== CLPP, ATP-dependent Clp protease proteolytic subunit, mitochondrial in Bos taurus ==

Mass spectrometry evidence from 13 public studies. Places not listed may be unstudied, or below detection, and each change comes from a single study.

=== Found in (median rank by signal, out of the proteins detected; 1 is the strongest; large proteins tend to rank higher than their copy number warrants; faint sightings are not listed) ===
* kidney | rank 780 of 5200 (1 study)
* sperm | rank 680 of 1700 (3 studies, 560 to 720)
* liver | rank 470 of 720 (1 study)
* cumulus cells | rank 1000 of 2100 (1 study)
* arcuate nucleus | rank 1900 of 4300 (1 study)
* anterior pituitary | rank 1800 of 3800 (1 study)
* granulosa cells | rank 1900 of 4100 (1 study)
* submandibular gland | rank 1700 of 3100 (1 study)
* testis | rank 2500 of 4400 (1 study)
* myoblasts | rank 2900 of 4800 (1 study)

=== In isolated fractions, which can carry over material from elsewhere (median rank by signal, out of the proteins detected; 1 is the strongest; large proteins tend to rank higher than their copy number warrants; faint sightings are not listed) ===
* heart, mitochondria | rank 520 of 3500 (1 study)